**Equus caballus BPIFA2, BPI fold containing family A member 2**

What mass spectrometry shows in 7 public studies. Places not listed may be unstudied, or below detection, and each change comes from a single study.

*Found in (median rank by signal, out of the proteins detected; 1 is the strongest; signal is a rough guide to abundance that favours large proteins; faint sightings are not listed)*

• blood plasma — no. 59 of 91 (1 study)
• peritoneal fluid — no. 64 of 100 (1 study)
• common digital extensor tendon — no. 610 of 3800 (1 study)
• deep digital flexor tendon — no. 690 of 3900 (1 study)
• right atrium — no. 860 of 4800 (1 study)
• superficial digital flexor tendon — no. 900 of 4600 (1 study)
• right ventricle — no. 920 of 4600 (1 study)
• left atrium — no. 1200 of 4500 (1 study)
• articular cartilage — no. 1000 of 3000 (1 study)
• left ventricle — no. 1300 of 4500 (1 study)
• endometrium — no. 1100 of 2000 (1 study)

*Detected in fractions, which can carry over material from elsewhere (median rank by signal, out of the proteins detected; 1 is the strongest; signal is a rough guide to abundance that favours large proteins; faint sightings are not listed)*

• blood plasma, depleted of abundant proteins — no. 85 of 930 (1 study)